Rgs10 Regulator of G-protein signaling 10 in Rattus norvegicus

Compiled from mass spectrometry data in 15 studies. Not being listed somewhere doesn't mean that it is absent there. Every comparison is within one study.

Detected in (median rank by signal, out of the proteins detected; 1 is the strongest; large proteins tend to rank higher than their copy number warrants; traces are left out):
thymus — no. 1100 of 3800 (1 study)
cerebral cortex — no. 1400 of 3900 (1 study)
left atrium — no. 1800 of 5600 (1 study)
right atrium — no. 2100 of 5700 (1 study)
right ventricle — no. 2300 of 5300 (1 study)
spleen — no. 1700 of 2600 (1 study)
left ventricle — no. 2800 of 5400 (1 study)
spinal cord — no. 3400 of 6200 (3 studies, 2400 to 3400)
brain — no. 3500 of 6100 (2 studies, 1700 to 5300)
hippocampus — no. 5300 of 8500 (2 studies, 5100 to 5600)
INS-1E cells — no. 6400 of 10000 (1 study)

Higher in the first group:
right cerebral cortex of adult rats | MCAO with 7 days reperfusion vs sham | 2.2-fold (n=4)
hippocampus of 8.5-month-old male rats | NHE6 knockout vs wild type | 1.5-fold (n=7)
neonatal rat ventricular myocytes in culture | Tbx18 transduction vs GFP transduction | 1.9-fold (n=5)
rat PC12 cells (total cell lysate) | ATG5 knockout vs wild type | quantified only in ATG5 KO (n=3)

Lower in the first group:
angiotumoroids of primary rat breast tumor cells co-cultured with adipose-derived microvascular fragments in low-attachment culture vs spheroids of primary rat breast tumor cells grown in low-attachment culture | angiotumoroid (tumor cells plus microvascular fragments) vs tumor cell spheroid | 3.5-fold (n=4)

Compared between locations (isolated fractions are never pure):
Rattus norvegicus INS-1E cells | cytoplasm vs total lysate | 1.8-fold higher (n=3)